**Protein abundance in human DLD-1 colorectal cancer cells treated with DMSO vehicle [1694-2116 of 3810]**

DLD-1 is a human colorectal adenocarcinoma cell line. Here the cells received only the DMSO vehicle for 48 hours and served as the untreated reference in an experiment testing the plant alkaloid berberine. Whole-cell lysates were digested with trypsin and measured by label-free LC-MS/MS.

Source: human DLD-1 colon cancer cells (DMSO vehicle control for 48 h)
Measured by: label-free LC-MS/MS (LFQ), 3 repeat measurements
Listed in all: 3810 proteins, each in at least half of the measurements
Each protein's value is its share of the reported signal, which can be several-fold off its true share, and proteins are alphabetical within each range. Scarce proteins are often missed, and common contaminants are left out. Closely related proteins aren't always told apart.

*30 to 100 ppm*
AAAS (Aladin)
AATF (Protein AATF)
ABAT (4-aminobutyrate aminotransferase, mitochondrial)
ABHD14B (Putative protein-lysine deacylase ABHD14B)
ACBD3 (Golgi resident protein GCP60)
ACOT9 (Acyl-coenzyme A thioesterase 9, mitochondrial)
ADISSP (Adipose-secreted signaling protein)
ADNP (Activity-dependent neuroprotector homeobox protein)
AGFG1 (Arf-GAP domain and FG repeat-containing protein 1)
AGL (Glycogen debranching enzyme)
AHCTF1 (Protein ELYS)
AIP (AH receptor-interacting protein)
ALDH5A1 (Succinate-semialdehyde dehydrogenase, mitochondrial)
ANK3 (Ankyrin-3)
ANKHD1 (Ankyrin repeat and KH domain-containing protein 1)
AP1M2 (AP-1 complex subunit mu-2)
AP2S1 (AP-2 complex subunit sigma)
AP3M1 (AP-3 complex subunit mu-1)
APOBEC3C (DNA dC->dU-editing enzyme APOBEC-3C)
AQR (RNA helicase aquarius)
ARF6 (ADP-ribosylation factor 6)
ARFIP2 (Arfaptin-2)
ARHGAP18 (Rho GTPase-activating protein 18)
ARHGEF1 (Rho guanine nucleotide exchange factor 1)
ARL6IP5 (PRA1 family protein 3)
ARL8A (ADP-ribosylation factor-like protein 8A)
ARMT1 (Damage-control phosphatase ARMT1)
ARPC1A (Actin-related protein 2/3 complex subunit 1A)
ARPP19 (cAMP-regulated phosphoprotein 19)
ASAH1 (Acid ceramidase)
ATG3 (Ubiquitin-like-conjugating enzyme ATG3)
ATP13A1 (Endoplasmic reticulum transmembrane helix translocase)
ATP2C1 (Calcium-transporting ATPase type 2C member 1)
ATP5MF (ATP synthase F(0) complex subunit f, mitochondrial)
ATP5MK (ATP synthase F(0) complex subunit k, mitochondrial)
ATP6V1C1 (V-type proton ATPase subunit C 1)
ATP6V1E1 (V-type proton ATPase subunit E 1)
ATP6V1G1 (V-type proton ATPase subunit G 1)
BAIAP2 (BAR/IMD domain-containing adapter protein 2)
BAIAP2L1 (BAR/IMD domain-containing adapter protein 2-like 1)
BIRC6 (Dual E2 ubiquitin-conjugating enzyme/E3 ubiquitin-protein ligase BIRC6)
BLMH (Bleomycin hydrolase)
BPNT1 (3'(2'),5'-bisphosphate nucleotidase 1)
BYSL (Bystin)
C11orf54 (Ester hydrolase C11orf54)
C11orf98 (Uncharacterized protein C11orf98)
C9orf78 (Splicing factor C9orf78)
CA2 (Carbonic anhydrase 2)
CAPG (Macrophage-capping protein)
CASK (Peripheral plasma membrane protein CASK)
CASP3 (Caspase-3)
CCDC86 (Coiled-coil domain-containing protein 86)
CD151 (CD151 antigen)
CD2BP2 (CD2 antigen cytoplasmic tail-binding protein 2)
CD44 (CD44 antigen)
CD46 (Membrane cofactor protein)
CDC20 (Cell division cycle protein 20 homolog)
CDCP1 (CUB domain-containing protein 1)
CDK5RAP3 (CDK5 regulatory subunit-associated protein 3)
CDKN2AIP (CDKN2A-interacting protein)
CFL2 (Cofilin-2)
CHAMP1 (Chromosome alignment-maintaining phosphoprotein 1)
CHLSN (Protein cholesin)
CHMP2B (Charged multivesicular body protein 2b)
CHMP4A (Charged multivesicular body protein 4a)
CISD2 (CDGSH iron-sulfur domain-containing protein 2)
CMBL (Carboxymethylenebutenolidase homolog)
COA7 (Cytochrome c oxidase assembly factor 7)
COASY (Bifunctional coenzyme A synthase)
COPG2 (Coatomer subunit gamma-2)
COPS5 (COP9 signalosome complex subunit 5)
COPS7A (COP9 signalosome complex subunit 7a)
COPS8 (COP9 signalosome complex subunit 8)
COX6C (Cytochrome c oxidase subunit 6C)
CPPED1 (Serine/threonine-protein phosphatase CPPED1)
CPSF3 (Cleavage and polyadenylation specificity factor subunit 3)
CRAT (Carnitine O-acetyltransferase)
CRYBG2 (Beta/gamma crystallin domain-containing protein 2)
CSNK1A1/CSNK1A1L (Casein kinase I isoform alpha)
CSTF1 (Cleavage stimulation factor subunit 1)
CUL4A (Cullin-4A)
CUL5 (Cullin-5)
CXCL5 (C-X-C motif chemokine 5)
CZIB (CXXC motif containing zinc binding protein)
DAD1 (Dolichyl-diphosphooligosaccharide--protein glycosyltransferase subunit DAD1)
DAG1 (Dystroglycan 1)
DAP3 (Small ribosomal subunit protein mS29)
DCAF13 (DDB1- and CUL4-associated factor 13)
DCTN3 (Dynactin subunit 3)
DCUN1D5 (DCN1-like protein 5)
DENR (Density-regulated protein)
DHCR24 (Delta(24)-sterol reductase)
DHCR7 (7-dehydrocholesterol reductase)
DHX29 (ATP-dependent RNA helicase DHX29)
DHX30 (ATP-dependent RNA helicase DHX30)
DHX36 (ATP-dependent DNA/RNA helicase DHX36)
DIMT1 (Dimethyladenosine transferase)
DPM1 (Dolichol-phosphate mannosyltransferase subunit 1)
DPYSL3 (Dihydropyrimidinase-related protein 3)
DSC2 (Desmocollin-2)
EFL1 (Elongation factor-like GTPase 1)
EIF2B1 (Translation initiation factor eIF2B subunit alpha)
EIF2B3 (Translation initiation factor eIF2B subunit gamma)
ELP1 (Elongator complex protein 1)
EMC1 (ER membrane protein complex subunit 1)
EPHA2 (Ephrin type-A receptor 2)
EPPK1 (Epiplakin)
EPS8 (Epidermal growth factor receptor kinase substrate 8)
EREG (Proepiregulin)
ERLIN1 (Erlin-1)
EVPL (Envoplakin)
EXOSC3 (Exosome complex component RRP40)
FAM162A (Protein FAM162A)
FAM3C (Protein FAM3C)
FDXR (NADPH:adrenodoxin oxidoreductase, mitochondrial)
FKBP5 (Peptidyl-prolyl cis-trans isomerase FKBP5)
FLOT1 (Flotillin-1)
FNTA (Protein farnesyltransferase/geranylgeranyltransferase type-1 subunit alpha)
FOXK1 (Forkhead box protein K1)
FUCA1 (Tissue alpha-L-fucosidase)
FUCA2 (Plasma alpha-L-fucosidase)
FXR2 (RNA-binding protein FXR2)
GALK1 (Galactokinase)
GALNT7 (N-acetylgalactosaminyltransferase 7)
GAPVD1 (GTPase-activating protein and VPS9 domain-containing protein 1)
GATAD2A (Transcriptional repressor p66-alpha)
GATD3 (Glutamine amidotransferase-like class 1 domain-containing protein 3, mitochondrial)
GBE1 (1,4-alpha-glucan-branching enzyme)
GBF1 (Golgi-specific brefeldin A-resistance guanine nucleotide exchange factor 1)
GCHFR (GTP cyclohydrolase 1 feedback regulatory protein)
GCLC (Glutamate--cysteine ligase catalytic subunit)
GDI1 (Rab GDP dissociation inhibitor alpha)
GFUS (GDP-L-fucose synthase)
GID8 (Glucose-induced degradation protein 8 homolog)
GIT1 (ARF GTPase-activating protein GIT1)
GMPPB (Mannose-1-phosphate guanylyltransferase catalytic subunit beta)
GMPR2 (GMP reductase 2)
GNG12 (Guanine nucleotide-binding protein G(I)/G(S)/G(O) subunit gamma-12)
GNL1 (Guanine nucleotide-binding protein-like 1)
GNL2 (Nucleolar GTP-binding protein 2)
GNPNAT1 (Glucosamine 6-phosphate N-acetyltransferase)
GNS (N-acetylglucosamine-6-sulfatase)
GOLGA2 (Golgin subfamily A member 2)
GOLGA4 (Golgin subfamily A member 4)
GORASP2 (Golgi reassembly-stacking protein 2)
GPATCH4 (G patch domain-containing protein 4)
GPKOW (G-patch domain and KOW motifs-containing protein)
GTF2B (Transcription initiation factor IIB)
GTF3C3 (General transcription factor 3C polypeptide 3)
HCCS (Holocytochrome c-type synthase)
HELLS (Lymphoid-specific helicase)
HEXA (Beta-hexosaminidase subunit alpha)
HGH1 (Protein HGH1 homolog)
HIBADH (3-hydroxyisobutyrate dehydrogenase, mitochondrial)
HINT2 (Adenosine 5'-monophosphoramidase HINT2)
HOOK1 (Protein Hook homolog 1)
IDH3G (Isocitrate dehydrogenase [NAD] subunit gamma, mitochondrial)
IFITM3 (Interferon-induced transmembrane protein 3)
IGBP1 (Immunoglobulin-binding protein 1)
ILVBL (2-hydroxyacyl-CoA lyase 2)
IMP3 (U3 small nucleolar ribonucleoprotein protein IMP3)
IPO11 (Importin-11)
IRF2BP2 (Interferon regulatory factor 2-binding protein 2)
ISOC1 (Isochorismatase domain-containing protein 1)
ITPA (Inosine triphosphate pyrophosphatase)
IVD (Isovaleryl-CoA dehydrogenase, mitochondrial)
IWS1 (Protein IWS1 homolog)
KDM1A (Lysine-specific histone demethylase 1A)
KIF11 (Kinesin-like protein KIF11)
KIF21A (Kinesin-like protein KIF21A)
KIF2A (Kinesin-like protein KIF2A)
KIFBP (KIF-binding protein)
KLC2 (Kinesin light chain 2)
KRAS (GTPase KRas)
KRR1 (KRR1 small subunit processome component homolog)
KYAT3 (Kynurenine--oxoglutarate transaminase 3)
LACTB2 (Endoribonuclease LACTB2)
LAMB1 (Laminin subunit beta-1)
LAMP1 (Lysosome-associated membrane glycoprotein 1)
LAMTOR5 (Ragulator complex protein LAMTOR5)
LARP4B (La-related protein 4B)
LGALS8 (Galectin-8)
LMCD1 (LIM and cysteine-rich domains protein 1)
LRPAP1 (Alpha-2-macroglobulin receptor-associated protein)
LRRC40 (Leucine-rich repeat-containing protein 40)
LSG1 (Large subunit GTPase 1 homolog)
LSM12 (Protein LSM12)
LSM3 (U6 snRNA-associated Sm-like protein LSm3)
LUC7L (Putative RNA-binding protein Luc7-like 1)
LYPLAL1 (Lysophospholipase-like protein 1)
M6PR (Cation-dependent mannose-6-phosphate receptor)
MAD2L1 (Mitotic spindle assembly checkpoint protein MAD2A)
MAGT1 (Dolichyl-diphosphooligosaccharide--protein glycosyltransferase subunit MAGT1)
MAP1S (Microtubule-associated protein 1S)
MAP2K1 (Dual specificity mitogen-activated protein kinase kinase 1)
MAP7 (Ensconsin)
MCCC2 (Methylcrotonoyl-CoA carboxylase beta chain, mitochondrial)
MCMBP (Mini-chromosome maintenance complex-binding protein)
MFAP1 (Microfibrillar-associated protein 1)
MIX23 (Protein MIX23)
MOB1A (MOB kinase activator 1A)
MOGS (Mannosyl-oligosaccharide glucosidase)
MPRIP (Myosin phosphatase Rho-interacting protein)
MRE11 (Double-strand break repair protein MRE11)
MRPL37 (Large ribosomal subunit protein mL37)
MRPL39 (Large ribosomal subunit protein mL39)
MRPL4 (Large ribosomal subunit protein uL4m)
MRPL46 (Large ribosomal subunit protein mL46)
MRPL47 (Large ribosomal subunit protein uL29m)
MRPS23 (Small ribosomal subunit protein mS23)
MRPS27 (Small ribosomal subunit protein mS27)
NAPG (Gamma-soluble NSF attachment protein)
NCLN (BOS complex subunit NCLN)
NDUFA10 (NADH dehydrogenase [ubiquinone] 1 alpha subcomplex subunit 10, mitochondrial)
NDUFA12 (NADH dehydrogenase [ubiquinone] 1 alpha subcomplex subunit 12)
NDUFA4 (Cytochrome c oxidase subunit NDUFA4)
NDUFA9 (NADH dehydrogenase [ubiquinone] 1 alpha subcomplex subunit 9, mitochondrial)
NDUFAF2 (NADH dehydrogenase [ubiquinone] 1 alpha subcomplex assembly factor 2)
NDUFS6 (NADH dehydrogenase [ubiquinone] iron-sulfur protein 6, mitochondrial)
NDUFS8 (NADH dehydrogenase [ubiquinone] iron-sulfur protein 8, mitochondrial)
NDUFV2 (NADH dehydrogenase [ubiquinone] flavoprotein 2, mitochondrial)
NEDD8 (Ubiquitin-like protein NEDD8)
NELFA (Negative elongation factor A)
NFKB1 (Nuclear factor NF-kappa-B p105 subunit)
NFU1 (NFU1 iron-sulfur cluster scaffold homolog, mitochondrial)
NGDN (Neuroguidin)
NHP2 (H/ACA ribonucleoprotein complex subunit 2)
NIF3L1 (NIF3-like protein 1)
NIPSNAP1 (Protein NipSnap homolog 1)
NLRP2 (NACHT, LRR and PYD domains-containing protein 2)
NOB1 (RNA-binding protein NOB1)
NOC4L (Nucleolar complex protein 4 homolog)
NOL10 (Nucleolar protein 10)
NOL11 (Nucleolar protein 11)
NOP10 (H/ACA ribonucleoprotein complex subunit 3)
NOSIP (Nitric oxide synthase-interacting protein)
NRDC (Nardilysin)
NSDHL (Sterol-4-alpha-carboxylate 3-dehydrogenase, decarboxylating)
NT5E (5'-nucleotidase)
NTMT1 (N-terminal Xaa-Pro-Lys N-methyltransferase 1)
NUBP2 (Cytosolic Fe-S cluster assembly factor NUBP2)
NUDCD3 (NudC domain-containing protein 3)
NUP107 (Nuclear pore complex protein Nup107)
NUP37 (Nucleoporin Nup37)
NUP58 (Nucleoporin p58/p45)
PAK1 (Serine/threonine-protein kinase PAK 1)
PALD1 (Paladin)
PAPOLA (Poly(A) polymerase alpha)
PARP14 (Protein mono-ADP-ribosyltransferase PARP14)
PARVA (Alpha-parvin)
PCM1 (Pericentriolar material 1 protein)
PCYT1A (Choline-phosphate cytidylyltransferase A)
PEA15 (Astrocytic phosphoprotein PEA-15)
PEF1 (Peflin)
PELO (Protein pelota homolog)
PELP1 (Proline-, glutamic acid- and leucine-rich protein 1)
PERP (p53 apoptosis effector related to PMP-22)
PFDN4 (Prefoldin subunit 4)
PFN2 (Profilin-2)
PHF5A (PHD finger-like domain-containing protein 5A)
PICALM (Phosphatidylinositol-binding clathrin assembly protein)
PIH1D1 (PIH1 domain-containing protein 1)
PIP4K2C (Phosphatidylinositol 5-phosphate 4-kinase type-2 gamma)
PITRM1 (Presequence protease, mitochondrial)
PLCB3 (1-phosphatidylinositol 4,5-bisphosphate phosphodiesterase beta-3)
PLOD3 (Multifunctional procollagen lysine hydroxylase and glycosyltransferase LH3)
PLPBP (Pyridoxal phosphate homeostasis protein)
PNO1 (RNA-binding protein PNO1)
PODXL (Podocalyxin)
POF1B (Protein POF1B)
POLD1 (DNA polymerase delta catalytic subunit)
POLR2C (DNA-directed RNA polymerase II subunit RPB3)
POLR2H (DNA-directed RNA polymerases I, II, and III subunit RPABC3)
PON2 (Serum paraoxonase/arylesterase 2)
POP1 (Ribonucleases P/MRP protein subunit POP1)
PPCS (Phosphopantothenate--cysteine ligase)
PPIE (Peptidyl-prolyl cis-trans isomerase E)
PPIF (Peptidyl-prolyl cis-trans isomerase F, mitochondrial)
PPIL1 (Peptidyl-prolyl cis-trans isomerase-like 1)
PPIL4 (Peptidyl-prolyl cis-trans isomerase-like 4)
PPME1 (Protein phosphatase methylesterase 1)
PPP1R2/PPP1R2B (Protein phosphatase inhibitor 2)
PPP1R8 (Nuclear inhibitor of protein phosphatase 1)
PPP4R2 (Serine/threonine-protein phosphatase 4 regulatory subunit 2)
PPP4R3A (Serine/threonine-protein phosphatase 4 regulatory subunit 3A)
PQBP1 (Polyglutamine-binding protein 1)
PRC1 (Protein regulator of cytokinesis 1)
PRKACB (cAMP-dependent protein kinase catalytic subunit beta)
PRKAR1A (cAMP-dependent protein kinase type I-alpha regulatory subunit)
PRRC1 (Protein PRRC1)
PRSS23 (Serine protease 23)
PSMB8 (Proteasome subunit beta type-8)
PSMD10 (26S proteasome non-ATPase regulatory subunit 10)
PSMF1 (Proteasome inhibitor PI31 subunit)
PSMG1 (Proteasome assembly chaperone 1)
PTBP3 (Polypyrimidine tract-binding protein 3)
PTCD3 (Small ribosomal subunit protein mS39)
PTER (N-acetyltaurine hydrolase)
PTGES2 (Prostaglandin E synthase 2)
PTGFRN (Prostaglandin F2 receptor negative regulator)
PTPRF (Receptor-type tyrosine-protein phosphatase F)
PTRH2 (Peptidyl-tRNA hydrolase 2, mitochondrial)
PUM1 (Pumilio homolog 1)
PURA (Transcriptional activator protein Pur-alpha)
PUS1 (Pseudouridylate synthase 1 homolog)
PYCR2 (Pyrroline-5-carboxylate reductase 2)
QNG1 (Queuosine 5'-phosphate N-glycosylase/hydrolase)
RAB1B (Ras-related protein Rab-1B)
RAB21 (Ras-related protein Rab-21)
RAB35 (Ras-related protein Rab-35)
RAD21 (Double-strand-break repair protein rad21 homolog)
RALA (Ras-related protein Ral-A)
RBM15 (RNA-binding protein 15)
RBM17 (Splicing factor 45)
RBM22 (Pre-mRNA-splicing factor RBM22)
RBM26 (RNA-binding protein 26)
RBM27 (RNA-binding protein 27)
RBM3 (RNA-binding protein 3)
RCL1 (RNA 3'-terminal phosphate cyclase-like protein)
RCOR1 (REST corepressor 1)
RDH11 (Retinol dehydrogenase 11)
RELA (Transcription factor p65)
REXO2 (Oligoribonuclease, mitochondrial)
RFC1 (Replication factor C subunit 1)
RFC3 (Replication factor C subunit 3)
RIF1 (Telomere-associated protein RIF1)
RPE (Ribulose-phosphate 3-epimerase)
RPF2 (Ribosome production factor 2 homolog)
RPL26L1 (Ribosomal protein uL24-like)
RRP15 (RRP15-like protein)
RSRC2 (Arginine/serine-rich coiled-coil protein 2)
RSU1 (Ras suppressor protein 1)
RTF1 (RNA polymerase-associated protein RTF1 homolog)
RTKN (Rhotekin)
SAMHD1 (Deoxynucleoside triphosphate triphosphohydrolase SAMHD1)
SAMM50 (Sorting and assembly machinery component 50 homolog)
SCFD1 (Sec1 family domain-containing protein 1)
SDAD1 (Protein SDA1 homolog)
SDCBP (Syntenin-1)
SEC13 (Protein SEC13 homolog)
SEC23A (Protein transport protein Sec23A)
SEC24A (Protein transport protein Sec24A)
SEH1L (Nucleoporin SEH1)
SEPHS1 (Selenide, water dikinase 1)
SEPTIN10 (Septin-10)
SH3KBP1 (SH3 domain-containing kinase-binding protein 1)
SIN3A (Paired amphipathic helix protein Sin3a)
SKIC8 (Superkiller complex protein 8)
SLC1A4 (Neutral amino acid transporter A)
SLC25A11 (Mitochondrial 2-oxoglutarate/malate carrier protein)
SLC4A1AP (Kanadaptin)
SMARCE1 (SWI/SNF-related matrix-associated actin-dependent regulator of chromatin subfamily E member 1)
SNAP23 (Synaptosomal-associated protein 23)
SNAP29 (Synaptosomal-associated protein 29)
SPATS2L (SPATS2-like protein)
SPTLC2 (Serine palmitoyltransferase 2)
SQOR (Sulfide:quinone oxidoreductase, mitochondrial)
SSR1 (Translocon-associated protein subunit alpha)
STK24 (Serine/threonine-protein kinase 24)
STXBP3 (Syntaxin-binding protein 3)
SVIL (Supervillin)
SYAP1 (Synapse-associated protein 1)
SYNGR2 (Synaptogyrin-2)
TACO1 (Translational activator of cytochrome c oxidase 1)
TBC1D15 (TBC1 domain family member 15)
TBL2 (Transducin beta-like protein 2)
TBRG4 (FAST kinase domain-containing protein 4)
TFAM (Transcription factor A, mitochondrial)
THOC2 (THO complex subunit 2)
THOC3 (THO complex subunit 3)
THUMPD1 (THUMP domain-containing protein 1)
TIMM50 (Mitochondrial import inner membrane translocase subunit TIM50)
TIMM9 (Mitochondrial import inner membrane translocase subunit Tim9)
TIPRL (TIP41-like protein)
TK1 (Thymidine kinase, cytosolic)
TM9SF3 (Transmembrane 9 superfamily member 3)
TMED7 (Transmembrane emp24 domain-containing protein 7)
TOLLIP (Toll-interacting protein)
TOMM20 (Mitochondrial import receptor subunit TOM20 homolog)
TOP2B (DNA topoisomerase 2-beta)
TP53BP1 (TP53-binding protein 1)
TRIM33 (E3 ubiquitin-protein ligase TRIM33)
TRIP12 (E3 ubiquitin-protein ligase TRIP12)
TRIP13 (Pachytene checkpoint protein 2 homolog)
TRIP6 (Thyroid receptor-interacting protein 6)
TRIR (Telomerase RNA component interacting RNase)
TRMT1 (tRNA (guanine(26)-N(2))-dimethyltransferase)
TRMT6 (tRNA (adenine(58)-N(1))-methyltransferase non-catalytic subunit TRM6)
TTC4 (Tetratricopeptide repeat protein 4)
TXN2 (Thioredoxin, mitochondrial)
TYMS (Thymidylate synthase)
UACA (Uveal autoantigen with coiled-coil domains and ankyrin repeats)
UBA3 (NEDD8-activating enzyme E1 catalytic subunit)
UBA5 (Ubiquitin-like modifier-activating enzyme 5)
UBAP2 (Ubiquitin-associated protein 2)
UBE3A (Ubiquitin-protein ligase E3A)
UROD (Uroporphyrinogen decarboxylase)
USP15 (Ubiquitin carboxyl-terminal hydrolase 15)
UTP20 (Small subunit processome component 20 homolog)
UTP3 (Something about silencing protein 10)
UTP4 (U3 small nucleolar RNA-associated protein 4 homolog)
UTRN (Utrophin)
VAPB (Vesicle-associated membrane protein-associated protein B/C)
VPS28 (Vacuolar protein sorting-associated protein 28 homolog)
VPS4A (Vacuolar protein sorting-associated protein 4A)
VPS52 (Vacuolar protein sorting-associated protein 52 homolog)
VRK1 (Serine/threonine-protein kinase VRK1)
WDHD1 (WD repeat and HMG-box DNA-binding protein 1)
WDR18 (WD repeat-containing protein 18)
WDR55 (WD repeat-containing protein 55)
WDR75 (WD repeat-containing protein 75)
WDR82 (WD repeat-containing protein 82)
XPO7 (Exportin-7)
YKT6 (Synaptobrevin homolog YKT6)
YLPM1 (YLP motif-containing protein 1)
YY1 (Transcriptional repressor protein YY1)
ZC3H11A (Zinc finger CCCH domain-containing protein 11A)
ZNF438 (Zinc finger protein 438)
ZNF598 (E3 ubiquitin-protein ligase ZNF598)
ZNF622 (Cytoplasmic 60S subunit biogenesis factor ZNF622)
ZNG1A/ZNG1B/ZNG1E/… (Zinc-regulated GTPase metalloprotein activator 1A)
ZNRD2 (Protein ZNRD2)
ZPR1 (Zinc finger protein ZPR1)